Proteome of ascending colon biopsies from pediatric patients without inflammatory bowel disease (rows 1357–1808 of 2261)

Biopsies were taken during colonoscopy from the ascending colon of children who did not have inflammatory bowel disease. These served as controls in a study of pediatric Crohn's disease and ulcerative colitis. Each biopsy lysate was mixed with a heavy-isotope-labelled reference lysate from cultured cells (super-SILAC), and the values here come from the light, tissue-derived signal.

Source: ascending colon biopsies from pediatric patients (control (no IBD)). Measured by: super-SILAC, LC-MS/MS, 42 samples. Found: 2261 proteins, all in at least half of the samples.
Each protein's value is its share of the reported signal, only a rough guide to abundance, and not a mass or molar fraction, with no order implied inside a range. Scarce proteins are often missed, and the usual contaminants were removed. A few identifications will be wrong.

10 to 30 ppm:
gene,accession,name
A1BG,P04217,Alpha-1B-glycoprotein
ABCF1,Q8NE71,ATP-binding cassette sub-family F member 1
ABHD11,Q8NFV4,sn-1-specific diacylglycerol lipase ABHD11
ABI1,Q8IZP0,Abl interactor 1
ABRACL,Q9P1F3,Costars family protein ABRACL
ACAD9,Q9H845,"Complex I assembly factor ACAD9, mitochondrial"
ACIN1,Q9UKV3,Apoptotic chromatin condensation inducer in the nucleus
ACOT1,Q86TX2,Acyl-coenzyme A thioesterase 1
ACOT13,Q9NPJ3,Acyl-coenzyme A thioesterase 13
ACOT7,O00154,Cytosolic acyl coenzyme A thioester hydrolase
ACOT9,Q9Y305,"Acyl-coenzyme A thioesterase 9, mitochondrial"
ACP1,P24666,Low molecular weight phosphotyrosine protein phosphatase
ADAR,P55265,Double-stranded RNA-specific adenosine deaminase
ADRM1,Q16186,Proteasomal ubiquitin receptor ADRM1
ADSL,P30566,Adenylosuccinate lyase
ADSS2,P30520,Adenylosuccinate synthetase isozyme 2
AGMAT,Q9BSE5,"Guanidino acid hydrolase, mitochondrial"
AGPS,O00116,"Alkyldihydroxyacetonephosphate synthase, peroxisomal"
AGR3,Q8TD06,Anterior gradient protein 3
AKR7A3,O95154,Aldo-keto reductase family 7 member A3
ANK3,Q12955,Ankyrin-3
ANXA13,P27216,Annexin A13
AP1M2,Q9Y6Q5,AP-1 complex subunit mu-2
APOA4,P06727,Apolipoprotein A-IV
APOBR,Q0VD83,Apolipoprotein B receptor
APOE,P02649,Apolipoprotein E
APOO,Q9BUR5,MICOS complex subunit MIC26
ARF6,P62330,ADP-ribosylation factor 6
ATL3,Q6DD88,Atlastin-3
ATP2A3,Q93084,Sarcoplasmic/endoplasmic reticulum calcium ATPase 3
ATP5MF,P56134,"ATP synthase F(0) complex subunit f, mitochondrial"
ATP5MJ,P56378,"ATP synthase F(0) complex subunit j, mitochondrial"
ATP5PF,P18859,"ATP synthase peripheral stalk subunit F6, mitochondrial"
ATP6V1C1,P21283,V-type proton ATPase subunit C 1
ATP6V1G1,O75348,V-type proton ATPase subunit G 1
BCAM,P50895,Basal cell adhesion molecule
BCAS1,O75363,Breast carcinoma-amplified sequence 1
BCAT2,O15382,"Branched-chain-amino-acid aminotransferase, mitochondrial"
BCL2L15,Q5TBC7,Bcl-2-like protein 15
BDH1,Q02338,"D-beta-hydroxybutyrate dehydrogenase, mitochondrial"
BLM,P54132,RecQ-like DNA helicase BLM
BLVRA,P53004,Biliverdin reductase A
BRK1,Q8WUW1,Protein BRICK1
BUD31,P41223,Protein BUD31 homolog
C1QBP,Q07021,"Complement component 1 Q subcomponent-binding protein, mitochondrial"
C4B,P0C0L5,Complement C4-B
CAD,P27708,Multifunctional protein CAD
CASP3,P42574,Caspase-3
CASP6,P55212,Caspase-6
CAVIN2,O95810,Caveolae-associated protein 2
CAVIN3,Q969G5,Caveolae-associated protein 3
CBR3,O75828,Carbonyl reductase [NADPH] 3
CBX1,P83916,Chromobox protein homolog 1
CBX5,P45973,Chromobox protein homolog 5
CCDC124,Q96CT7,Coiled-coil domain-containing protein 124
CD163L1,Q9NR16,Scavenger receptor cysteine-rich type 1 protein M160
CD2AP,Q9Y5K6,CD2-associated protein
CD46,P15529,Membrane cofactor protein
CDK5RAP3,Q96JB5,CDK5 regulatory subunit-associated protein 3
CDV3,Q9UKY7,Protein CDV3 homolog
CHMP1A,Q9HD42,Charged multivesicular body protein 1a
CHMP2A,O43633,Charged multivesicular body protein 2a
CHMP4A,Q9BY43,Charged multivesicular body protein 4a
CHORDC1,Q9UHD1,Cysteine and histidine-rich domain-containing protein 1
CIRBP,Q14011,Cold-inducible RNA-binding protein
CISD2,Q8N5K1,CDGSH iron-sulfur domain-containing protein 2
CKAP5,Q14008,Cytoskeleton-associated protein 5
CLASP2,O75122,CLIP-associating protein 2
CLU,P10909,Clusterin
CLUH,I3L2B0,Clustered mitochondria protein homolog
CMC1,Q7Z7K0,COX assembly mitochondrial protein homolog
CNP,P09543,"2',3'-cyclic-nucleotide 3'-phosphodiesterase"
COA6,Q5JTJ3,Cytochrome c oxidase assembly factor 6 homolog
COASY,Q13057,Bifunctional coenzyme A synthase
COL15A1,P39059,Collagen alpha-1(XV) chain
COLGALT1,Q8NBJ5,Procollagen galactosyltransferase 1
COPE,O14579,Coatomer subunit epsilon
COPS4,Q9BT78,COP9 signalosome complex subunit 4
COPS5,Q92905,COP9 signalosome complex subunit 5
CORO7,P57737,Coronin-7
COX7A2L,O14548,"Cytochrome c oxidase subunit 7A2-like, mitochondrial"
CPB1,P15086,Carboxypeptidase B
CPNE1,Q99829,Copine-1
CPOX,P36551,"Oxygen-dependent coproporphyrinogen-III oxidase, mitochondrial"
CPSF7,Q8N684,Cleavage and polyadenylation specificity factor subunit 7
CRIP2,P52943,Cysteine-rich protein 2
CRK,P46108,Adapter molecule crk
CRYL1,Q9Y2S2,Lambda-crystallin homolog
CSK,P41240,Tyrosine-protein kinase CSK
CSNK2A1/CSNK2A3,P68400,Casein kinase II subunit alpha
CSTF2,P33240,Cleavage stimulation factor subunit 2
CTBP1,Q13363,C-terminal-binding protein 1
CTPS1,P17812,CTP synthase 1
CUL2,Q13617,Cullin-2
CYRIB,Q9NUQ9,CYFIP-related Rac1 interactor B
DAP,P51397,Death-associated protein 1
DBN1,Q16643,Drebrin
DCTPP1,Q9H773,dCTP pyrophosphatase 1
DDX19A,Q9NUU7,ATP-dependent RNA helicase DDX19A
DDX23,Q9BUQ8,Probable ATP-dependent RNA helicase DDX23
DDX39A,O00148,ATP-dependent RNA helicase DDX39A
DDX46,Q7L014,Probable ATP-dependent RNA helicase DDX46
DIAPH1,O60610,Protein diaphanous homolog 1
DKC1,O60832,H/ACA ribonucleoprotein complex subunit DKC1
DMBT1,Q9UGM3,Scavenger receptor cysteine-rich domain-containing protein DMBT1
DNAJB11,Q9UBS4,DnaJ homolog subfamily B member 11
DNAJC13,O75165,DnaJ homolog subfamily C member 13
DNAJC7,Q99615,DnaJ homolog subfamily C member 7
DNPEP,Q9ULA0,Aspartyl aminopeptidase
DPY30,Q9C005,Protein dpy-30 homolog
DSC2,Q02487,Desmocollin-2
DTYMK,P23919,Thymidylate kinase
DYNC1I2,Q13409,Cytoplasmic dynein 1 intermediate chain 2
DYNC1LI2,O43237,Cytoplasmic dynein 1 light intermediate chain 2
DYNLL1,P63167,"Dynein light chain 1, cytoplasmic"
DYNLL2,Q96FJ2,"Dynein light chain 2, cytoplasmic"
ECHDC1,Q9NTX5,Ethylmalonyl-CoA decarboxylase
ECI2,O75521,Enoyl-CoA delta isomerase 2
EHHADH,Q08426,Peroxisomal bifunctional enzyme
EIF2A,Q9BY44,Eukaryotic translation initiation factor 2A
EIF3J,O75822,Eukaryotic translation initiation factor 3 subunit J
EIF5B,O60841,Eukaryotic translation initiation factor 5B
ELOB,Q15370,Elongin-B
ELOVL1,Q9BW60,Very long chain fatty acid elongase 1
ENO2,P09104,Gamma-enolase
ENSA,O43768,Alpha-endosulfine
EPHB2,P29323,Ephrin type-B receptor 2
EPHX2,P34913,Bifunctional epoxide hydrolase 2
ERO1A,Q96HE7,ERO1-like protein alpha
ETF1,P62495,Eukaryotic peptide chain release factor subunit 1
F11R,Q9Y624,Junctional adhesion molecule A
FAM136A,Q96C01,Protein FAM136A
FAM3C,Q92520,Protein FAM3C
FAM3D,Q96BQ1,Protein FAM3D
FAM98B,Q52LJ0,Protein FAM98B
FBLIM1,Q8WUP2,Filamin-binding LIM protein 1
FHL2,Q14192,Four and a half LIM domains protein 2
FIS1,Q9Y3D6,Mitochondrial fission 1 protein
FLOT1,O75955,Flotillin-1
FLOT2,Q14254,Flotillin-2
FN3KRP,Q9HA64,Ketosamine-3-kinase
FUBP3,Q96I24,Far upstream element-binding protein 3
FUS,P35637,RNA-binding protein FUS
FXR1,P51114,RNA-binding protein FXR1
G3BP2,Q9UN86,Ras GTPase-activating protein-binding protein 2
GALE,Q14376,UDP-glucose 4-epimerase
GALM,Q96C23,Galactose mutarotase
GALNT7,Q86SF2,N-acetylgalactosaminyltransferase 7
GBE1,Q04446,"1,4-alpha-glucan-branching enzyme"
GDPD3,Q7L5L3,Lysophospholipase D GDPD3
GFUS,Q13630,GDP-L-fucose synthase
GGCT,O75223,Gamma-glutamylcyclotransferase
GLB1,P16278,Beta-galactosidase
GLUL,P15104,Glutamine synthetase
GMPPA,Q96IJ6,Mannose-1-phosphate guanylyltransferase regulatory subunit alpha
GMPPB,Q9Y5P6,Mannose-1-phosphate guanylyltransferase catalytic subunit beta
GMPS,P49915,GMP synthase [glutamine-hydrolyzing]
GNPDA1,P46926,Glucosamine-6-phosphate deaminase 1
GOLGB1,Q14789,Golgin subfamily B member 1
GOLIM4,O00461,Golgi integral membrane protein 4
GOLM1,Q8NBJ4,Golgi membrane protein 1
GOSR1,O95249,Golgi SNAP receptor complex member 1
GPS1,Q13098,COP9 signalosome complex subunit 1
GPT,P24298,Alanine aminotransferase 1
GRPEL1,Q9HAV7,"GrpE protein homolog 1, mitochondrial"
GRSF1,Q12849,G-rich sequence factor 1
GTF2I,P78347,General transcription factor II-I
H2AX,P16104,Histone H2AX
HACD3,Q9P035,Very-long-chain (3R)-3-hydroxyacyl-CoA dehydratase 3
HAGH,Q16775,"Hydroxyacylglutathione hydrolase, mitochondrial"
HAT1,O14929,Histone acetyltransferase type B catalytic subunit
HCLS1,P14317,Hematopoietic lineage cell-specific protein
HEBP1,Q9NRV9,Heme-binding protein 1
HEXA,P06865,Beta-hexosaminidase subunit alpha
HGS,O14964,Hepatocyte growth factor-regulated tyrosine kinase substrate
HIBADH,P31937,"3-hydroxyisobutyrate dehydrogenase, mitochondrial"
HINT2,Q9BX68,Adenosine 5'-monophosphoramidase HINT2
HK2,P52789,Hexokinase-2
HMOX2,P30519,Heme oxygenase 2
HNMT,P50135,Histamine N-methyltransferase
HSD17B8,Q92506,(3R)-3-hydroxyacyl-CoA dehydrogenase
HSPA2,P54652,Heat shock-related 70 kDa protein 2
IDH3B,O43837,"Isocitrate dehydrogenase [NAD] subunit beta, mitochondrial"
IDI1,Q13907,Isopentenyl-diphosphate Delta-isomerase 1
IFI16,Q16666,Gamma-interferon-inducible protein 16
IGF2BP1,Q9NZI8,Insulin-like growth factor 2 mRNA-binding protein 1
IGFBP2,P18065,Insulin-like growth factor-binding protein 2
IGKV1-5,P01602,Immunoglobulin kappa variable 1-5
IGKV3-20,P01619,Immunoglobulin kappa variable 3-20
IL18,Q14116,Interleukin-18
ILVBL,A1L0T0,2-hydroxyacyl-CoA lyase 2
INF2,Q27J81,Inverted formin-2
ISOC1,Q96CN7,Isochorismatase domain-containing protein 1
ITGA2,P17301,Integrin alpha-2
ITIH1,P19827,Inter-alpha-trypsin inhibitor heavy chain H1
ITIH2,P19823,Inter-alpha-trypsin inhibitor heavy chain H2
ITPA,Q9BY32,Inosine triphosphate pyrophosphatase
JPT2,Q9H910,Jupiter microtubule associated homolog 2
KANK2,Q63ZY3,KN motif and ankyrin repeat domain-containing protein 2
KGD4,P82909,Alpha-ketoglutarate dehydrogenase component 4
KPNA1,P52294,Importin subunit alpha-5
KPNA3,O00505,Importin subunit alpha-4
KPNA4,O00629,Importin subunit alpha-3
LACTB2,Q53H82,Endoribonuclease LACTB2
LAMA5,O15230,Laminin subunit alpha-5
LAMB2,P55268,Laminin subunit beta-2
LANCL1,O43813,Glutathione S-transferase LANCL1
LARP1,Q6PKG0,La-related protein 1
LLGL2,Q6P1M3,LLGL scribble cell polarity complex component 2
LPCAT3,Q6P1A2,Lysophospholipid acyltransferase 5
LRBA,P50851,Lipopolysaccharide-responsive and beige-like anchor protein
LRPAP1,P30533,Alpha-2-macroglobulin receptor-associated protein
LRRFIP1,Q32MZ4,Leucine-rich repeat flightless-interacting protein 1
LSM3,P62310,U6 snRNA-associated Sm-like protein LSm3
LSR,Q86X29,Lipolysis-stimulated lipoprotein receptor
LSS,P48449,Lanosterol synthase
LXN,Q9BS40,Latexin
LYN,P07948,Tyrosine-protein kinase Lyn
LYPLA2,O95372,Acyl-protein thioesterase 2
LYZ,P61626,Lysozyme C
MAPK3,P27361,Mitogen-activated protein kinase 3
MAT2B,Q9NZL9,Methionine adenosyltransferase 2 subunit beta
MBOAT7,Q96N66,Membrane-bound acylglycerophosphatidylinositol O-acyltransferase MBOAT7
MCCC2,Q9HCC0,"Methylcrotonoyl-CoA carboxylase beta chain, mitochondrial"
MCM5,P33992,DNA replication licensing factor MCM5
MDK,P21741,Midkine
ME1,P48163,NADP-dependent malic enzyme
METAP1,P53582,Methionine aminopeptidase 1
MICOS10,Q5TGZ0,MICOS complex subunit MIC10
MOB1A/MOB1B,Q9H8S9,MOB kinase activator 1A
MPDU1,O75352,Mannose-P-dolichol utilization defect 1 protein
MRTO4,Q9UKD2,mRNA turnover protein 4 homolog
MSH2,P43246,DNA mismatch repair protein Msh2
MT-ATP6,P00846,ATP synthase F(0) complex subunit a
MTARC2,Q969Z3,Mitochondrial amidoxime reducing component 2
MTDH,Q86UE4,Protein LYRIC
MVD,P53602,Diphosphomevalonate decarboxylase
MYH10,P35580,Myosin-10
MYO18A,Q92614,Unconventional myosin-XVIIIa
MYO1A,Q9UBC5,Unconventional myosin-Ia
MYOF,Q9NZM1,Myoferlin
NAA10,P41227,N-alpha-acetyltransferase 10
NAXE,Q8NCW5,NAD(P)H-hydrate epimerase
NDUFA12,Q9UI09,NADH dehydrogenase [ubiquinone] 1 alpha subcomplex subunit 12
NDUFA8,P51970,NADH dehydrogenase [ubiquinone] 1 alpha subcomplex subunit 8
NDUFB5,O43674,"NADH dehydrogenase [ubiquinone] 1 beta subcomplex subunit 5, mitochondrial"
NDUFB8,O95169,"NADH dehydrogenase [ubiquinone] 1 beta subcomplex subunit 8, mitochondrial"
NEDD8,Q15843,Ubiquitin-like protein NEDD8
NES,P48681,Nestin
NID1,P14543,Nidogen-1
NIPSNAP3A,Q9UFN0,Protein NipSnap homolog 3A
NIT1,Q86X76,Deaminated glutathione amidase
NMT1,P30419,Glycylpeptide N-tetradecanoyltransferase 1
NOMO1/NOMO2/NOMO3,Q15155,BOS complex subunit NOMO1
NOP2,P46087,28S rRNA (cytosine(4447)-C(5))-methyltransferase
NPLOC4,Q8TAT6,Nuclear protein localization protein 4 homolog
NPTN,Q9Y639,Neuroplastin
NSUN2,Q08J23,RNA cytosine C(5)-methyltransferase NSUN2
NUDCD2,Q8WVJ2,NudC domain-containing protein 2
NUDT4,Q9NZJ9,Diphosphoinositol polyphosphate phosphohydrolase 2
NUP93,Q8N1F7,Nuclear pore complex protein Nup93
OAT,P04181,"Ornithine aminotransferase, mitochondrial"
OPA1,O60313,"Dynamin-like GTPase OPA1, mitochondrial"
ORM2,P19652,Alpha-1-acid glycoprotein 2
OSTF1,Q92882,Osteoclast-stimulating factor 1
OXSR1,O95747,Serine/threonine-protein kinase OSR1
PABPC4,Q13310,Polyadenylate-binding protein 4
PABPN1/BCL2L2,Q86U42,Polyadenylate-binding protein 2
PAIP1,Q9H074,Polyadenylate-binding protein-interacting protein 1
PCYT2,Q99447,Ethanolamine-phosphate cytidylyltransferase
PDLIM7,Q9NR12,PDZ and LIM domain protein 7
PFAS,O15067,Phosphoribosylformylglycinamidine synthase
PFDN1,O60925,Prefoldin subunit 1
PFDN2,Q9UHV9,Prefoldin subunit 2
PFDN5,Q99471,Prefoldin subunit 5
PFDN6,O15212,Prefoldin subunit 6
PFN2,P35080,Profilin-2
PGAM5,Q96HS1,"Serine/threonine-protein phosphatase PGAM5, mitochondrial"
PGM3,O95394,Phosphoacetylglucosamine mutase
PGM5,Q15124,Phosphoglucomutase-like protein 5
PICALM,Q13492,Phosphatidylinositol-binding clathrin assembly protein
PIN4,Q9Y237,Peptidyl-prolyl cis-trans isomerase NIMA-interacting 4
PITPNB,P48739,Phosphatidylinositol transfer protein beta isoform
PKP3,Q9Y446,Plakophilin-3
PLGRKT,Q9HBL7,Plasminogen receptor (KT)
PLPBP,O94903,Pyridoxal phosphate homeostasis protein
PLVAP,Q9BX97,Plasmalemma vesicle-associated protein
PML,P29590,Protein PML
PMM2,O15305,Phosphomannomutase 2
PMPCA,Q10713,Mitochondrial-processing peptidase subunit alpha
PNN,Q9H307,Pinin
PNPO,Q9NVS9,Pyridoxine-5'-phosphate oxidase
POLDIP3,Q9BY77,Polymerase delta-interacting protein 3
PPID,Q08752,Peptidyl-prolyl cis-trans isomerase D
PPIL1,Q9Y3C6,Peptidyl-prolyl cis-trans isomerase-like 1
PPME1,Q9Y570,Protein phosphatase methylesterase 1
PPP1CC,P36873,Serine/threonine-protein phosphatase PP1-gamma catalytic subunit
PPP1R7,Q15435,Protein phosphatase 1 regulatory subunit 7
PPP2R2A,P63151,Serine/threonine-protein phosphatase 2A 55 kDa regulatory subunit B alpha isoform
PPP2R5D,Q14738,Serine/threonine-protein phosphatase 2A 56 kDa regulatory subunit delta isoform
PPP3CA,Q08209,Protein phosphatase 3 catalytic subunit alpha
PPP6C,O00743,Serine/threonine-protein phosphatase 6 catalytic subunit
PPT1,P50897,Palmitoyl-protein thioesterase 1
PRKAA1,Q13131,5'-AMP-activated protein kinase catalytic subunit alpha-1
PRKAR1A,P10644,cAMP-dependent protein kinase type I-alpha regulatory subunit
PRMT5,O14744,Protein arginine N-methyltransferase 5
PRPF40A,O75400,Pre-mRNA-processing factor 40 homolog A
PRPH,P41219,Peripherin
PRRC1,Q96M27,Protein PRRC1
PSAPL1,Q6NUJ1,Proactivator polypeptide-like 1
PSIP1,O75475,PC4 and SFRS1-interacting protein
PSMD12,O00232,26S proteasome non-ATPase regulatory subunit 12
PTBP3,O95758,Polypyrimidine tract-binding protein 3
PTCD3,Q96EY7,Small ribosomal subunit protein mS39
PTGFRN,Q9P2B2,Prostaglandin F2 receptor negative regulator
PTPN1,P18031,Tyrosine-protein phosphatase non-receptor type 1
PTPN11,Q06124,Tyrosine-protein phosphatase non-receptor type 11
PTPN6,P29350,Tyrosine-protein phosphatase non-receptor type 6
PTPRC,P08575,Receptor-type tyrosine-protein phosphatase C
PYGL,P06737,"Glycogen phosphorylase, liver form"
RAB21,Q9UL25,Ras-related protein Rab-21
RAB35,Q15286,Ras-related protein Rab-35
RAD23A,P54725,UV excision repair protein RAD23 homolog A
RAE1,P78406,mRNA export factor RAE1
RALA,P11233,Ras-related protein Ral-A
RANBP2,P49792,E3 SUMO-protein ligase RanBP2
RANGAP1,P46060,Ran GTPase-activating protein 1
RBM28,Q9NW13,RNA-binding protein 28
RBM4/RBM4B,Q9BWF3,RNA-binding protein 4
RBM8A,Q9Y5S9,RNA-binding protein 8A
RBP4,P02753,Retinol-binding protein 4
RBX1,P62877,E3 ubiquitin-protein ligase RBX1
RCC1,P18754,Regulator of chromosome condensation
RDH11,Q8TC12,Retinol dehydrogenase 11
REG4,Q9BYZ8,Regenerating islet-derived protein 4
RER1,O15258,Protein RER1
RHOC,P08134,Rho-related GTP-binding protein RhoC
RIDA,P52758,2-iminobutanoate/2-iminopropanoate deaminase
RNPS1,Q15287,RNA-binding protein with serine-rich domain 1
RO60,P10155,RNA-binding protein RO60
ROCK2,O75116,Rho-associated protein kinase 2
RPA2,P15927,Replication protein A 32 kDa subunit
RPRD1B,Q9NQG5,Regulation of nuclear pre-mRNA domain-containing protein 1B
RPS6KA1,Q15418,Ribosomal protein S6 kinase alpha-1
RSL1D1,O76021,Ribosomal L1 domain-containing protein 1
RSU1,Q15404,Ras suppressor protein 1
RTN3,O95197,Reticulon-3
SAMM50,Q9Y512,Sorting and assembly machinery component 50 homolog
SAP18,O00422,Histone deacetylase complex subunit SAP18
SCAMP2,O15127,Secretory carrier-associated membrane protein 2
SCAMP4,Q969E2,Secretory carrier-associated membrane protein 4
SCCPDH,Q8NBX0,Saccharopine dehydrogenase-like oxidoreductase
SCFD1,Q8WVM8,Sec1 family domain-containing protein 1
SCO2,O43819,"Protein SCO2 homolog, mitochondrial"
SCRN1,Q12765,Secernin-1
SEC11A,P67812,Signal peptidase complex catalytic subunit SEC11A
SEC23B,Q15437,Protein transport protein Sec23B
SEC23IP,Q9Y6Y8,SEC23-interacting protein
SEC24C,P53992,Protein transport protein Sec24C
SEC62,Q99442,Translocation protein SEC62
SERPINB9,P50453,Serpin B9
SERPINC1,P01008,Antithrombin-III
SH3GL1,Q99961,Endophilin-A2
SH3GLB2,Q9NR46,Endophilin-B2
SH3KBP1,Q96B97,SH3 domain-containing kinase-binding protein 1
SHMT1,P34896,"Serine hydroxymethyltransferase, cytosolic"
SLC16A1,P53985,Monocarboxylate transporter 1
SLC25A4,P12235,ADP/ATP translocase 1
SLC3A2,P08195,Amino acid transporter heavy chain SLC3A2
SLC44A1,Q8WWI5,Choline transporter-like protein 1
SLC44A2,Q8IWA5,Choline transporter-like protein 2
SLK,Q9H2G2,STE20-like serine/threonine-protein kinase
SMARCC2,Q8TAQ2,SWI/SNF complex subunit SMARCC2
SMU1,Q2TAY7,WD40 repeat-containing protein SMU1
SNAP23,O00161,Synaptosomal-associated protein 23
SNRPB2,P08579,U2 small nuclear ribonucleoprotein B''
SNX5,Q9Y5X3,Sorting nexin-5
SON,P18583,Protein SON
SPCS1,Q9Y6A9,Signal peptidase complex subunit 1
SRC,P12931,Proto-oncogene tyrosine-protein kinase Src
SRPRB,Q9Y5M8,Signal recognition particle receptor subunit beta
SRRM1,Q8IYB3,Serine/arginine repetitive matrix protein 1
SRSF5,Q13243,Serine/arginine-rich splicing factor 5
ST14,Q9Y5Y6,Suppressor of tumorigenicity 14 protein
STAT3,P40763,Signal transducer and activator of transcription 3
STOM,P27105,Stomatin
STOML2,Q9UJZ1,"Stomatin-like protein 2, mitochondrial"
SUMF2,Q8NBJ7,Inactive C-alpha-formylglycine-generating enzyme 2
SUMO1,P63165,Small ubiquitin-related modifier 1
SURF4,O15260,Surfeit locus protein 4
SWAP70,Q9UH65,Switch-associated protein 70
SYNE1,Q8NF91,Nesprin-1
TAP1,Q03518,Antigen peptide transporter 1
TAP2,Q03519,Antigen peptide transporter 2
TBL2,Q9Y4P3,Transducin beta-like protein 2
TFG,Q92734,Protein TFG
THUMPD1,Q9NXG2,THUMP domain-containing protein 1
THYN1,Q9P016,Thymocyte nuclear protein 1
TIMM13,Q9Y5L4,Mitochondrial import inner membrane translocase subunit Tim13
TIMM50,Q3ZCQ8,Mitochondrial import inner membrane translocase subunit TIM50
TIMM8A,O60220,Mitochondrial import inner membrane translocase subunit Tim8 A
TJP2,Q9UDY2,Tight junction protein 2
TM9SF2,Q99805,Transmembrane 9 superfamily member 2
TMA7,Q9Y2S6,Translation machinery-associated protein 7
TMED4,Q7Z7H5,Transmembrane emp24 domain-containing protein 4
TMEM205,Q6UW68,Transmembrane protein 205
TMEM43,Q9BTV4,Transmembrane protein 43
TNKS1BP1,Q9C0C2,182 kDa tankyrase-1-binding protein
TNS1,Q9HBL0,Tensin-1
TPP2,P29144,Tripeptidyl-peptidase 2
TRIR,Q9BQ61,Telomerase RNA component interacting RNase
TSTD1,Q8NFU3,Thiosulfate:glutathione sulfurtransferase
TTC1,Q99614,Tetratricopeptide repeat protein 1
TTLL12,Q14166,Tubulin--tyrosine ligase-like protein 12
TUBB2A,Q13885,Tubulin beta-2A chain
TUBB3,Q13509,Tubulin beta-3 chain
TUBB6,Q9BUF5,Tubulin beta-6 chain
UAP1,Q16222,UDP-N-acetylhexosamine pyrophosphorylase
UBA5,Q9GZZ9,Ubiquitin-like modifier-activating enzyme 5
UBA6,A0AVT1,Ubiquitin-like modifier-activating enzyme 6
UBAP2L,Q14157,Ubiquitin-associated protein 2-like
UBE2K,P61086,Ubiquitin-conjugating enzyme E2 K
UBQLN4,Q9NRR5,Ubiquilin-4
UBR4,Q5T4S7,E3 ubiquitin-protein ligase UBR4
UCHL5,Q9Y5K5,Ubiquitin carboxyl-terminal hydrolase isozyme L5
UMPS,P11172,Uridine 5'-monophosphate synthase
VAMP8,Q9BV40,Vesicle-associated membrane protein 8
VPS4B,O75351,Vacuolar protein sorting-associated protein 4B
VTA1,Q9NP79,Vacuolar protein sorting-associated protein VTA1 homolog
VWA5A,O00534,von Willebrand factor A domain-containing protein 5A
VWF,P04275,von Willebrand factor
WASF2,Q9Y6W5,Actin-binding protein WASF2
WDR5,P61964,WD repeat-containing protein 5
XPO7,Q9UIA9,Exportin-7
XRN2,Q9H0D6,5'-3' exoribonuclease 2
YIF1A,O95070,Protein YIF1A
YIPF5,Q969M3,Protein YIPF5
YTHDF2,Q9Y5A9,YTH domain-containing family protein 2
YTHDF3,Q7Z739,YTH domain-containing family protein 3
ZC3HAV1,Q7Z2W4,Zinc finger CCCH-type antiviral protein 1
ZMPSTE24,O75844,CAAX prenyl protease 1 homolog
ZNF326,Q5BKZ1,DBIRD complex subunit ZNF326

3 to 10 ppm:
gene,accession,protein
ARHGEF1,Q92888,Rho guanine nucleotide exchange factor 1
ATP6V1E1,P36543,V-type proton ATPase subunit E 1
DCUN1D1,Q96GG9,DCN1-like protein 1
FN3K,Q9H479,Fructosamine-3-kinase
LMO7,Q8WWI1,LIM domain only protein 7
MESD,Q14696,LRP chaperone MESD
NID2,Q14112,Nidogen-2
SCARB2,Q14108,Lysosome membrane protein 2
TOP2B,Q02880,DNA topoisomerase 2-beta
UBA3,Q8TBC4,NEDD8-activating enzyme E1 catalytic subunit